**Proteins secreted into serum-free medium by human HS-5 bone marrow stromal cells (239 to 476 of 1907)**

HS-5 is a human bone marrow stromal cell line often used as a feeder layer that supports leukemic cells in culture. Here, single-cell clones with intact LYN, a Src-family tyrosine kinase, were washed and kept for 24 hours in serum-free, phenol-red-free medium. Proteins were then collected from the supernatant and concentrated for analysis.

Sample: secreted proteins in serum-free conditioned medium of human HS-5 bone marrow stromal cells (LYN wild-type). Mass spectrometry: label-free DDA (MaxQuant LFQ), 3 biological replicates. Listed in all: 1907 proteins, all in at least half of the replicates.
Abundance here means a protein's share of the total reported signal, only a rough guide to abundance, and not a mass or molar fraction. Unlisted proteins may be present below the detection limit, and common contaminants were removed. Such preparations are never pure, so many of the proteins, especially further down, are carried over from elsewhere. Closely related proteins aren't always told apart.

{"symbol": "RPLP0/RPLP0P6", "protein": "Large ribosomal subunit protein uL10", "share (%)": 0.066, "detected_in": "3/3"}
{"symbol": "TMSB10", "protein": "Thymosin beta-10", "share (%)": 0.065, "detected_in": "3/3"}
{"symbol": "HSP90B1", "protein": "Endoplasmin", "share (%)": 0.065, "detected_in": "3/3"}
{"symbol": "CAND1", "protein": "Cullin-associated NEDD8-dissociated protein 1", "share (%)": 0.064, "detected_in": "3/3"}
{"symbol": "FABP5", "protein": "Fatty acid-binding protein 5", "share (%)": 0.063, "detected_in": "3/3"}
{"symbol": "HMGB2", "protein": "High mobility group protein B2", "share (%)": 0.063, "detected_in": "3/3"}
{"symbol": "NPC2", "protein": "NPC intracellular cholesterol transporter 2", "share (%)": 0.062, "detected_in": "3/3"}
{"symbol": "LAMB2", "protein": "Laminin subunit beta-2", "share (%)": 0.062, "detected_in": "3/3"}
{"symbol": "PSMA5", "protein": "Proteasome subunit alpha type-5", "share (%)": 0.062, "detected_in": "3/3"}
{"symbol": "LAMA1", "protein": "Laminin subunit alpha-1", "share (%)": 0.062, "detected_in": "3/3"}
{"symbol": "C1S", "protein": "Complement C1s subcomponent", "share (%)": 0.062, "detected_in": "3/3"}
{"symbol": "MYL6", "protein": "Myosin light polypeptide 6", "share (%)": 0.062, "detected_in": "3/3"}
{"symbol": "PSMA1", "protein": "Proteasome subunit alpha type-1", "share (%)": 0.062, "detected_in": "3/3"}
{"symbol": "MAP2K1", "protein": "Dual specificity mitogen-activated protein kinase kinase 1", "share (%)": 0.061, "detected_in": "3/3"}
{"symbol": "DCN", "protein": "Decorin", "share (%)": 0.061, "detected_in": "3/3"}
{"symbol": "MAP4", "protein": "Microtubule-associated protein 4", "share (%)": 0.061, "detected_in": "3/3"}
{"symbol": "ESM1", "protein": "Endothelial cell-specific molecule 1", "share (%)": 0.061, "detected_in": "3/3"}
{"symbol": "FH", "protein": "Fumarate hydratase, mitochondrial", "share (%)": 0.061, "detected_in": "3/3"}
{"symbol": "CSE1L", "protein": "Exportin-2", "share (%)": 0.061, "detected_in": "3/3"}
{"symbol": "CCN3", "protein": "CCN family member 3", "share (%)": 0.061, "detected_in": "3/3"}
{"symbol": "RANBP1", "protein": "Ran-specific GTPase-activating protein", "share (%)": 0.06, "detected_in": "3/3"}
{"symbol": "ADAM9", "protein": "Disintegrin and metalloproteinase domain-containing protein 9", "share (%)": 0.06, "detected_in": "3/3"}
{"symbol": "CCT4", "protein": "T-complex protein 1 subunit delta", "share (%)": 0.06, "detected_in": "3/3"}
{"symbol": "SH3BGRL3", "protein": "SH3 domain-binding glutamic acid-rich-like protein 3", "share (%)": 0.06, "detected_in": "3/3"}
{"symbol": "TNFRSF12A", "protein": "Tumor necrosis factor receptor superfamily member 12A", "share (%)": 0.06, "detected_in": "3/3"}
{"symbol": "PLIN3", "protein": "Perilipin-3", "share (%)": 0.06, "detected_in": "3/3"}
{"symbol": "DAG1", "protein": "Dystroglycan 1", "share (%)": 0.06, "detected_in": "3/3"}
{"symbol": "OLFML3", "protein": "Olfactomedin-like protein 3", "share (%)": 0.059, "detected_in": "3/3"}
{"symbol": "DYNC1H1", "protein": "Cytoplasmic dynein 1 heavy chain 1", "share (%)": 0.059, "detected_in": "3/3"}
{"symbol": "GANAB", "protein": "Neutral alpha-glucosidase AB", "share (%)": 0.059, "detected_in": "3/3"}
{"symbol": "EEF1B2", "protein": "Elongation factor 1-beta", "share (%)": 0.058, "detected_in": "3/3"}
{"symbol": "LMNB2", "protein": "Lamin-B2", "share (%)": 0.058, "detected_in": "3/3"}
{"symbol": "CDC37", "protein": "Hsp90 co-chaperone Cdc37", "share (%)": 0.058, "detected_in": "3/3"}
{"symbol": "CSF3", "protein": "Granulocyte colony-stimulating factor", "share (%)": 0.057, "detected_in": "3/3"}
{"symbol": "MIF", "protein": "Macrophage migration inhibitory factor", "share (%)": 0.057, "detected_in": "3/3"}
{"symbol": "XRCC6", "protein": "X-ray repair cross-complementing protein 6", "share (%)": 0.057, "detected_in": "3/3"}
{"symbol": "NUDC", "protein": "Nuclear migration protein nudC", "share (%)": 0.057, "detected_in": "3/3"}
{"symbol": "CALU", "protein": "Calumenin", "share (%)": 0.057, "detected_in": "3/3"}
{"symbol": "EIF4B", "protein": "Eukaryotic translation initiation factor 4B", "share (%)": 0.057, "detected_in": "3/3"}
{"symbol": "CRIM1", "protein": "Cysteine-rich motor neuron 1 protein", "share (%)": 0.057, "detected_in": "3/3"}
{"symbol": "XPOT", "protein": "Exportin-T", "share (%)": 0.056, "detected_in": "3/3"}
{"symbol": "ALCAM", "protein": "CD166 antigen", "share (%)": 0.056, "detected_in": "3/3"}
{"symbol": "FLNC", "protein": "Filamin-C", "share (%)": 0.056, "detected_in": "3/3"}
{"symbol": "EIF6", "protein": "Eukaryotic translation initiation factor 6", "share (%)": 0.056, "detected_in": "3/3"}
{"symbol": "PSME1", "protein": "Proteasome activator complex subunit 1", "share (%)": 0.056, "detected_in": "3/3"}
{"symbol": "CAPZA1", "protein": "F-actin-capping protein subunit alpha-1", "share (%)": 0.056, "detected_in": "3/3"}
{"symbol": "ATIC", "protein": "Bifunctional purine biosynthesis protein ATIC", "share (%)": 0.055, "detected_in": "3/3"}
{"symbol": "TBCA", "protein": "Tubulin-specific chaperone A", "share (%)": 0.055, "detected_in": "3/3"}
{"symbol": "RBBP4", "protein": "Histone-binding protein RBBP4", "share (%)": 0.055, "detected_in": "3/3"}
{"symbol": "HSPH1", "protein": "Heat shock protein 105 kDa", "share (%)": 0.055, "detected_in": "3/3"}
{"symbol": "YWHAH", "protein": "14-3-3 protein eta", "share (%)": 0.054, "detected_in": "3/3"}
{"symbol": "CTSA", "protein": "Lysosomal protective protein", "share (%)": 0.054, "detected_in": "3/3"}
{"symbol": "PGD", "protein": "6-phosphogluconate dehydrogenase, decarboxylating", "share (%)": 0.053, "detected_in": "3/3"}
{"symbol": "HLA-B", "protein": "HLA class I histocompatibility antigen, B alpha chain", "share (%)": 0.053, "detected_in": "3/3"}
{"symbol": "CALD1", "protein": "Caldesmon", "share (%)": 0.052, "detected_in": "3/3"}
{"symbol": "LASP1", "protein": "LIM and SH3 domain protein 1", "share (%)": 0.052, "detected_in": "3/3"}
{"symbol": "PPIF", "protein": "Peptidyl-prolyl cis-trans isomerase F, mitochondrial", "share (%)": 0.052, "detected_in": "3/3"}
{"symbol": "CCT3", "protein": "T-complex protein 1 subunit gamma", "share (%)": 0.052, "detected_in": "3/3"}
{"symbol": "IVL", "protein": "Involucrin", "share (%)": 0.052, "detected_in": "3/3"}
{"symbol": "UBE2I", "protein": "SUMO-conjugating enzyme UBC9", "share (%)": 0.052, "detected_in": "3/3"}
{"symbol": "DBI", "protein": "Acyl-CoA-binding protein", "share (%)": 0.052, "detected_in": "3/3"}
{"symbol": "SYNCRIP", "protein": "Heterogeneous nuclear ribonucleoprotein Q", "share (%)": 0.052, "detected_in": "3/3"}
{"symbol": "PRDX3", "protein": "Thioredoxin-dependent peroxide reductase, mitochondrial", "share (%)": 0.052, "detected_in": "3/3"}
{"symbol": "DDB1", "protein": "DNA damage-binding protein 1", "share (%)": 0.051, "detected_in": "3/3"}
{"symbol": "HSPA13", "protein": "Heat shock 70 kDa protein 13", "share (%)": 0.051, "detected_in": "3/3"}
{"symbol": "RAN", "protein": "GTP-binding nuclear protein Ran", "share (%)": 0.051, "detected_in": "3/3"}
{"symbol": "ADAM10", "protein": "Disintegrin and metalloproteinase domain-containing protein 10", "share (%)": 0.051, "detected_in": "3/3"}
{"symbol": "GALNT2", "protein": "Polypeptide N-acetylgalactosaminyltransferase 2", "share (%)": 0.051, "detected_in": "3/3"}
{"symbol": "EZR", "protein": "Ezrin", "share (%)": 0.051, "detected_in": "3/3"}
{"symbol": "BASP1", "protein": "Brain acid soluble protein 1", "share (%)": 0.051, "detected_in": "3/3"}
{"symbol": "ST13/ST13P5/ST13P4", "protein": "Hsc70-interacting protein", "share (%)": 0.05, "detected_in": "3/3"}
{"symbol": "COTL1", "protein": "Coactosin-like protein", "share (%)": 0.05, "detected_in": "3/3"}
{"symbol": "MAN2A1", "protein": "Alpha-mannosidase 2", "share (%)": 0.05, "detected_in": "3/3"}
{"symbol": "RNH1", "protein": "Ribonuclease inhibitor", "share (%)": 0.049, "detected_in": "3/3"}
{"symbol": "GOLM1", "protein": "Golgi membrane protein 1", "share (%)": 0.048, "detected_in": "3/3"}
{"symbol": "XRCC5", "protein": "X-ray repair cross-complementing protein 5", "share (%)": 0.048, "detected_in": "3/3"}
{"symbol": "LTBP4", "protein": "Latent-transforming growth factor beta-binding protein 4", "share (%)": 0.048, "detected_in": "3/3"}
{"symbol": "ACLY", "protein": "ATP-citrate synthase", "share (%)": 0.048, "detected_in": "3/3"}
{"symbol": "PSMA3", "protein": "Proteasome subunit alpha type-3", "share (%)": 0.047, "detected_in": "3/3"}
{"symbol": "CANT1", "protein": "Soluble calcium-activated nucleotidase 1", "share (%)": 0.047, "detected_in": "3/3"}
{"symbol": "PPP2R1A", "protein": "Serine/threonine-protein phosphatase 2A 65 kDa regulatory subunit A alpha isoform", "share (%)": 0.047, "detected_in": "3/3"}
{"symbol": "DNAJB11", "protein": "DnaJ homolog subfamily B member 11", "share (%)": 0.046, "detected_in": "3/3"}
{"symbol": "NASP", "protein": "Nuclear autoantigenic sperm protein", "share (%)": 0.046, "detected_in": "3/3"}
{"symbol": "RPL5", "protein": "Large ribosomal subunit protein uL18", "share (%)": 0.046, "detected_in": "3/3"}
{"symbol": "ACTR3", "protein": "Actin-related protein 3", "share (%)": 0.046, "detected_in": "3/3"}
{"symbol": "HSPA6/HSPA7", "protein": "Heat shock 70 kDa protein 6", "share (%)": 0.046, "detected_in": "3/3"}
{"symbol": "CSRP1", "protein": "Cysteine and glycine-rich protein 1", "share (%)": 0.046, "detected_in": "3/3"}
{"symbol": "LTA4H", "protein": "Leukotriene A-4 hydrolase", "share (%)": 0.045, "detected_in": "3/3"}
{"symbol": "CAPZB", "protein": "F-actin-capping protein subunit beta", "share (%)": 0.045, "detected_in": "3/3"}
{"symbol": "EIF2S3/EIF2S3B", "protein": "Eukaryotic translation initiation factor 2 subunit 3", "share (%)": 0.045, "detected_in": "3/3"}
{"symbol": "MAN1A1", "protein": "Mannosyl-oligosaccharide 1,2-alpha-mannosidase IA", "share (%)": 0.045, "detected_in": "3/3"}
{"symbol": "PSMA6", "protein": "Proteasome subunit alpha type-6", "share (%)": 0.044, "detected_in": "3/3"}
{"symbol": "RCN1", "protein": "Reticulocalbin-1", "share (%)": 0.044, "detected_in": "3/3"}
{"symbol": "PRNP", "protein": "Major prion protein", "share (%)": 0.044, "detected_in": "3/3"}
{"symbol": "RPS12", "protein": "Small ribosomal subunit protein eS12", "share (%)": 0.044, "detected_in": "3/3"}
{"symbol": "VEGFA", "protein": "Vascular endothelial growth factor A, long form", "share (%)": 0.044, "detected_in": "3/3"}
{"symbol": "G3BP1", "protein": "Ras GTPase-activating protein-binding protein 1", "share (%)": 0.044, "detected_in": "3/3"}
{"symbol": "LIF", "protein": "Leukemia inhibitory factor", "share (%)": 0.044, "detected_in": "3/3"}
{"symbol": "PLAUR", "protein": "Urokinase plasminogen activator surface receptor", "share (%)": 0.043, "detected_in": "3/3"}
{"symbol": "SPOCK1", "protein": "Testican-1", "share (%)": 0.043, "detected_in": "3/3"}
{"symbol": "CTSD", "protein": "Cathepsin D", "share (%)": 0.043, "detected_in": "3/3"}
{"symbol": "FKBP1A", "protein": "Peptidyl-prolyl cis-trans isomerase FKBP1A", "share (%)": 0.043, "detected_in": "3/3"}
{"symbol": "SSB", "protein": "Lupus La protein", "share (%)": 0.043, "detected_in": "3/3"}
{"symbol": "EIF4G1", "protein": "Eukaryotic translation initiation factor 4 gamma 1", "share (%)": 0.043, "detected_in": "3/3"}
{"symbol": "PRDX2", "protein": "Peroxiredoxin-2", "share (%)": 0.042, "detected_in": "3/3"}
{"symbol": "ANGPTL2", "protein": "Angiopoietin-related protein 2", "share (%)": 0.042, "detected_in": "3/3"}
{"symbol": "FBLN2", "protein": "Fibulin-2", "share (%)": 0.042, "detected_in": "3/3"}
{"symbol": "NACA", "protein": "Nascent polypeptide-associated complex subunit alpha", "share (%)": 0.042, "detected_in": "3/3"}
{"symbol": "TALDO1", "protein": "Transaldolase", "share (%)": 0.042, "detected_in": "3/3"}
{"symbol": "DBNL", "protein": "Drebrin-like protein", "share (%)": 0.042, "detected_in": "3/3"}
{"symbol": "PTGES3", "protein": "Prostaglandin E synthase 3", "share (%)": 0.042, "detected_in": "3/3"}
{"symbol": "PRMT1", "protein": "Protein arginine N-methyltransferase 1", "share (%)": 0.042, "detected_in": "3/3"}
{"symbol": "FKBP3", "protein": "Peptidyl-prolyl cis-trans isomerase FKBP3", "share (%)": 0.042, "detected_in": "3/3"}
{"symbol": "RPL10A", "protein": "Large ribosomal subunit protein uL1", "share (%)": 0.041, "detected_in": "3/3"}
{"symbol": "AKR1B1", "protein": "Aldo-keto reductase family 1 member B1", "share (%)": 0.041, "detected_in": "3/3"}
{"symbol": "ANP32A", "protein": "Acidic leucine-rich nuclear phosphoprotein 32 family member A", "share (%)": 0.041, "detected_in": "3/3"}
{"symbol": "ANP32B", "protein": "Acidic leucine-rich nuclear phosphoprotein 32 family member B", "share (%)": 0.041, "detected_in": "3/3"}
{"symbol": "DNAJC8", "protein": "DnaJ homolog subfamily C member 8", "share (%)": 0.041, "detected_in": "3/3"}
{"symbol": "HLA-A", "protein": "HLA class I histocompatibility antigen, A alpha chain", "share (%)": 0.04, "detected_in": "3/3"}
{"symbol": "LMNB1", "protein": "Lamin-B1", "share (%)": 0.04, "detected_in": "3/3"}
{"symbol": "UBE2V1", "protein": "Ubiquitin-conjugating enzyme E2 variant 1", "share (%)": 0.04, "detected_in": "3/3"}
{"symbol": "SEPTIN11", "protein": "Septin-11", "share (%)": 0.04, "detected_in": "3/3"}
{"symbol": "IPO7", "protein": "Importin-7", "share (%)": 0.04, "detected_in": "3/3"}
{"symbol": "NUMA1", "protein": "Nuclear mitotic apparatus protein 1", "share (%)": 0.04, "detected_in": "3/3"}
{"symbol": "PCBP1", "protein": "Poly(rC)-binding protein 1", "share (%)": 0.04, "detected_in": "3/3"}
{"symbol": "PSMA7", "protein": "Proteasome subunit alpha type-7", "share (%)": 0.04, "detected_in": "3/3"}
{"symbol": "TUBB", "protein": "Tubulin beta chain", "share (%)": 0.039, "detected_in": "3/3"}
{"symbol": "EEA1", "protein": "Early endosome antigen 1", "share (%)": 0.039, "detected_in": "3/3"}
{"symbol": "MAPRE1", "protein": "Microtubule-associated protein RP/EB family member 1", "share (%)": 0.039, "detected_in": "3/3"}
{"symbol": "CACYBP", "protein": "Calcyclin-binding protein", "share (%)": 0.039, "detected_in": "3/3"}
{"symbol": "CCT7", "protein": "T-complex protein 1 subunit eta", "share (%)": 0.039, "detected_in": "3/3"}
{"symbol": "H2BC14/H2BC15/H2BC9/…", "protein": "Histone H2B type 1-M", "share (%)": 0.039, "detected_in": "3/3"}
{"symbol": "CYCS", "protein": "Cytochrome c", "share (%)": 0.038, "detected_in": "3/3"}
{"symbol": "GLRX3", "protein": "Glutaredoxin-3", "share (%)": 0.038, "detected_in": "3/3"}
{"symbol": "PDCD6IP", "protein": "Programmed cell death 6-interacting protein", "share (%)": 0.038, "detected_in": "3/3"}
{"symbol": "GNPDA1", "protein": "Glucosamine-6-phosphate deaminase 1", "share (%)": 0.038, "detected_in": "3/3"}
{"symbol": "HNRNPL", "protein": "Heterogeneous nuclear ribonucleoprotein L", "share (%)": 0.038, "detected_in": "3/3"}
{"symbol": "RACK1", "protein": "Small ribosomal subunit protein RACK1", "share (%)": 0.037, "detected_in": "3/3"}
{"symbol": "UBE2N", "protein": "Ubiquitin-conjugating enzyme E2 N", "share (%)": 0.037, "detected_in": "3/3"}
{"symbol": "SEPTIN7", "protein": "Septin-7", "share (%)": 0.037, "detected_in": "3/3"}
{"symbol": "CTTN", "protein": "Src substrate cortactin", "share (%)": 0.037, "detected_in": "3/3"}
{"symbol": "PTMA", "protein": "Prothymosin alpha", "share (%)": 0.037, "detected_in": "3/3"}
{"symbol": "CDV3", "protein": "Protein CDV3 homolog", "share (%)": 0.037, "detected_in": "3/3"}
{"symbol": "TPM3", "protein": "Tropomyosin alpha-3 chain", "share (%)": 0.037, "detected_in": "3/3"}
{"symbol": "PSMA4", "protein": "Proteasome subunit alpha type-4", "share (%)": 0.037, "detected_in": "3/3"}
{"symbol": "SEPTIN2", "protein": "Septin-2", "share (%)": 0.036, "detected_in": "3/3"}
{"symbol": "SHMT2", "protein": "Serine hydroxymethyltransferase, mitochondrial", "share (%)": 0.036, "detected_in": "3/3"}
{"symbol": "PTBP1", "protein": "Polypyrimidine tract-binding protein 1", "share (%)": 0.036, "detected_in": "3/3"}
{"symbol": "ILF2", "protein": "Interleukin enhancer-binding factor 2", "share (%)": 0.036, "detected_in": "3/3"}
{"symbol": "HNRNPC", "protein": "Heterogeneous nuclear ribonucleoproteins C1/C2", "share (%)": 0.036, "detected_in": "3/3"}
{"symbol": "PSMB1", "protein": "Proteasome subunit beta type-1", "share (%)": 0.035, "detected_in": "3/3"}
{"symbol": "GOT1", "protein": "Aspartate aminotransferase, cytoplasmic", "share (%)": 0.035, "detected_in": "3/3"}
{"symbol": "EIF2S1", "protein": "Eukaryotic translation initiation factor 2 subunit 1", "share (%)": 0.035, "detected_in": "3/3"}
{"symbol": "MRC2", "protein": "C-type mannose receptor 2", "share (%)": 0.035, "detected_in": "3/3"}
{"symbol": "RPL12", "protein": "Large ribosomal subunit protein uL11", "share (%)": 0.035, "detected_in": "3/3"}
{"symbol": "CLU", "protein": "Clusterin", "share (%)": 0.034, "detected_in": "3/3"}
{"symbol": "GMPS", "protein": "GMP synthase [glutamine-hydrolyzing]", "share (%)": 0.034, "detected_in": "3/3"}
{"symbol": "GGH", "protein": "Gamma-glutamyl hydrolase", "share (%)": 0.034, "detected_in": "3/3"}
{"symbol": "NPEPPS", "protein": "Puromycin-sensitive aminopeptidase", "share (%)": 0.034, "detected_in": "3/3"}
{"symbol": "CSF1", "protein": "Macrophage colony-stimulating factor 1", "share (%)": 0.034, "detected_in": "3/3"}
{"symbol": "EIF2S2", "protein": "Eukaryotic translation initiation factor 2 subunit 2", "share (%)": 0.034, "detected_in": "3/3"}
{"symbol": "AARS1", "protein": "Alanine--tRNA ligase, cytoplasmic", "share (%)": 0.033, "detected_in": "3/3"}
{"symbol": "ACO2", "protein": "Aconitate hydratase, mitochondrial", "share (%)": 0.033, "detected_in": "3/3"}
{"symbol": "CAPG", "protein": "Macrophage-capping protein", "share (%)": 0.033, "detected_in": "3/3"}
{"symbol": "PSG1", "protein": "Pregnancy-specific beta-1-glycoprotein 1", "share (%)": 0.033, "detected_in": "3/3"}
{"symbol": "CTHRC1", "protein": "Collagen triple helix repeat-containing protein 1", "share (%)": 0.033, "detected_in": "3/3"}
{"symbol": "GDI1", "protein": "Rab GDP dissociation inhibitor alpha", "share (%)": 0.033, "detected_in": "3/3"}
{"symbol": "LTBP3", "protein": "Latent-transforming growth factor beta-binding protein 3", "share (%)": 0.033, "detected_in": "3/3"}
{"symbol": "RPSA", "protein": "Small ribosomal subunit protein uS2", "share (%)": 0.033, "detected_in": "3/3"}
{"symbol": "KHDRBS1", "protein": "KH domain-containing, RNA-binding, signal transduction-associated protein 1", "share (%)": 0.033, "detected_in": "3/3"}
{"symbol": "PAFAH1B1", "protein": "Platelet-activating factor acetylhydrolase IB subunit beta", "share (%)": 0.033, "detected_in": "3/3"}
{"symbol": "ERH", "protein": "Enhancer of rudimentary homolog", "share (%)": 0.033, "detected_in": "3/3"}
{"symbol": "CTSC", "protein": "Dipeptidyl peptidase 1", "share (%)": 0.033, "detected_in": "3/3"}
{"symbol": "PRPF19", "protein": "Pre-mRNA-processing factor 19", "share (%)": 0.033, "detected_in": "3/3"}
{"symbol": "SUMO3", "protein": "Small ubiquitin-related modifier 3", "share (%)": 0.033, "detected_in": "3/3"}
{"symbol": "EXT1", "protein": "Exostosin-1", "share (%)": 0.033, "detected_in": "3/3"}
{"symbol": "SUB1", "protein": "Activated RNA polymerase II transcriptional coactivator p15", "share (%)": 0.032, "detected_in": "3/3"}
{"symbol": "RAD23B", "protein": "UV excision repair protein RAD23 homolog B", "share (%)": 0.032, "detected_in": "3/3"}
{"symbol": "DYNLL1", "protein": "Dynein light chain 1, cytoplasmic", "share (%)": 0.032, "detected_in": "3/3"}
{"symbol": "NIBAN2", "protein": "Protein Niban 2", "share (%)": 0.032, "detected_in": "3/3"}
{"symbol": "EIF3C/EIF3CL", "protein": "Eukaryotic translation initiation factor 3 subunit C", "share (%)": 0.032, "detected_in": "3/3"}
{"symbol": "RIF1", "protein": "Telomere-associated protein RIF1", "share (%)": 0.032, "detected_in": "3/3"}
{"symbol": "PPP1CA", "protein": "Serine/threonine-protein phosphatase PP1-alpha catalytic subunit", "share (%)": 0.032, "detected_in": "3/3"}
{"symbol": "EMILIN1", "protein": "EMILIN-1", "share (%)": 0.032, "detected_in": "3/3"}
{"symbol": "B4GALT1", "protein": "Beta-1,4-galactosyltransferase 1", "share (%)": 0.031, "detected_in": "3/3"}
{"symbol": "EIF3I", "protein": "Eukaryotic translation initiation factor 3 subunit I", "share (%)": 0.031, "detected_in": "3/3"}
{"symbol": "DYNC1I2", "protein": "Cytoplasmic dynein 1 intermediate chain 2", "share (%)": 0.031, "detected_in": "3/3"}
{"symbol": "UGP2", "protein": "UTP--glucose-1-phosphate uridylyltransferase", "share (%)": 0.031, "detected_in": "3/3"}
{"symbol": "HPRT1", "protein": "Hypoxanthine-guanine phosphoribosyltransferase", "share (%)": 0.031, "detected_in": "3/3"}
{"symbol": "TPD52L2", "protein": "Tumor protein D54", "share (%)": 0.031, "detected_in": "3/3"}
{"symbol": "UGGT1", "protein": "UDP-glucose:glycoprotein glucosyltransferase 1", "share (%)": 0.031, "detected_in": "3/3"}
{"symbol": "RPS21", "protein": "Small ribosomal subunit protein eS21", "share (%)": 0.031, "detected_in": "3/3"}
{"symbol": "MAT2A", "protein": "S-adenosylmethionine synthase isoform type-2", "share (%)": 0.031, "detected_in": "3/3"}
{"symbol": "EIF3B", "protein": "Eukaryotic translation initiation factor 3 subunit B", "share (%)": 0.031, "detected_in": "3/3"}
{"symbol": "ERP44", "protein": "Endoplasmic reticulum resident protein 44", "share (%)": 0.03, "detected_in": "3/3"}
{"symbol": "CAB39", "protein": "Calcium-binding protein 39", "share (%)": 0.03, "detected_in": "3/3"}
{"symbol": "SKP1", "protein": "S-phase kinase-associated protein 1", "share (%)": 0.03, "detected_in": "3/3"}
{"symbol": "SERPINH1", "protein": "Serpin H1", "share (%)": 0.03, "detected_in": "3/3"}
{"symbol": "PGM2", "protein": "Phosphopentomutase", "share (%)": 0.03, "detected_in": "3/3"}
{"symbol": "H3C15", "protein": "Histone H3.2", "share (%)": 0.03, "detected_in": "3/3"}
{"symbol": "TXNDC17", "protein": "Thioredoxin domain-containing protein 17", "share (%)": 0.03, "detected_in": "3/3"}
{"symbol": "NRP2", "protein": "Neuropilin-2", "share (%)": 0.03, "detected_in": "3/3"}
{"symbol": "ACOT7", "protein": "Cytosolic acyl coenzyme A thioester hydrolase", "share (%)": 0.03, "detected_in": "3/3"}
{"symbol": "PSME2", "protein": "Proteasome activator complex subunit 2", "share (%)": 0.03, "detected_in": "3/3"}
{"symbol": "COPG1", "protein": "Coatomer subunit gamma-1", "share (%)": 0.029, "detected_in": "3/3"}
{"symbol": "RDX", "protein": "Radixin", "share (%)": 0.029, "detected_in": "3/3"}
{"symbol": "DKK3", "protein": "Dickkopf-related protein 3", "share (%)": 0.029, "detected_in": "3/3"}
{"symbol": "EPB41L3", "protein": "Band 4.1-like protein 3", "share (%)": 0.029, "detected_in": "3/3"}
{"symbol": "NONO", "protein": "Non-POU domain-containing octamer-binding protein", "share (%)": 0.029, "detected_in": "3/3"}
{"symbol": "CBX3", "protein": "Chromobox protein homolog 3", "share (%)": 0.029, "detected_in": "3/3"}
{"symbol": "ARPC2", "protein": "Actin-related protein 2/3 complex subunit 2", "share (%)": 0.029, "detected_in": "3/3"}
{"symbol": "DHX9", "protein": "ATP-dependent RNA helicase A", "share (%)": 0.029, "detected_in": "3/3"}
{"symbol": "TSN", "protein": "Translin", "share (%)": 0.029, "detected_in": "3/3"}
{"symbol": "PAICS", "protein": "Bifunctional phosphoribosylaminoimidazole carboxylase/phosphoribosylaminoimidazole succinocarboxamide synthetase", "share (%)": 0.029, "detected_in": "3/3"}
{"symbol": "MARCKS", "protein": "Myristoylated alanine-rich C-kinase substrate", "share (%)": 0.029, "detected_in": "3/3"}
{"symbol": "APLP2", "protein": "Amyloid beta precursor like protein 2", "share (%)": 0.029, "detected_in": "3/3"}
{"symbol": "PARP1", "protein": "Poly [ADP-ribose] polymerase 1", "share (%)": 0.029, "detected_in": "3/3"}
{"symbol": "UBE2L3/UBE2L5", "protein": "Ubiquitin-conjugating enzyme E2 L3", "share (%)": 0.029, "detected_in": "3/3"}
{"symbol": "SF3B2", "protein": "Splicing factor 3B subunit 2", "share (%)": 0.028, "detected_in": "3/3"}
{"symbol": "SRSF1", "protein": "Serine/arginine-rich splicing factor 1", "share (%)": 0.028, "detected_in": "3/3"}
{"symbol": "VASN", "protein": "Vasorin", "share (%)": 0.028, "detected_in": "3/3"}
{"symbol": "SDHA", "protein": "Succinate dehydrogenase [ubiquinone] flavoprotein subunit, mitochondrial", "share (%)": 0.028, "detected_in": "2/3"}
{"symbol": "OLFM1", "protein": "Noelin", "share (%)": 0.028, "detected_in": "3/3"}
{"symbol": "PCMT1", "protein": "Protein-L-isoaspartate(D-aspartate) O-methyltransferase", "share (%)": 0.028, "detected_in": "3/3"}
{"symbol": "NUTF2", "protein": "Nuclear transport factor 2", "share (%)": 0.028, "detected_in": "3/3"}
{"symbol": "CAST", "protein": "Calpastatin", "share (%)": 0.028, "detected_in": "3/3"}
{"symbol": "SRPX2", "protein": "Sushi repeat-containing protein SRPX2", "share (%)": 0.028, "detected_in": "3/3"}
{"symbol": "GLUD1/GLUD2", "protein": "Glutamate dehydrogenase 1, mitochondrial", "share (%)": 0.028, "detected_in": "3/3"}
{"symbol": "THOP1", "protein": "Thimet oligopeptidase", "share (%)": 0.028, "detected_in": "3/3"}
{"symbol": "PYGL", "protein": "Glycogen phosphorylase, liver form", "share (%)": 0.028, "detected_in": "3/3"}
{"symbol": "MINPP1", "protein": "Multiple inositol polyphosphate phosphatase 1", "share (%)": 0.028, "detected_in": "3/3"}
{"symbol": "SF3B3", "protein": "Splicing factor 3B subunit 3", "share (%)": 0.028, "detected_in": "3/3"}
{"symbol": "NAP1L1", "protein": "Nucleosome assembly protein 1-like 1", "share (%)": 0.028, "detected_in": "3/3"}
{"symbol": "XPO1", "protein": "Exportin-1", "share (%)": 0.028, "detected_in": "3/3"}
{"symbol": "HNRNPA3", "protein": "Heterogeneous nuclear ribonucleoprotein A3", "share (%)": 0.027, "detected_in": "3/3"}
{"symbol": "SNRPD2", "protein": "Small nuclear ribonucleoprotein Sm D2", "share (%)": 0.027, "detected_in": "3/3"}
{"symbol": "PPA1", "protein": "Inorganic pyrophosphatase", "share (%)": 0.027, "detected_in": "3/3"}
{"symbol": "ARCN1", "protein": "Coatomer subunit delta", "share (%)": 0.027, "detected_in": "3/3"}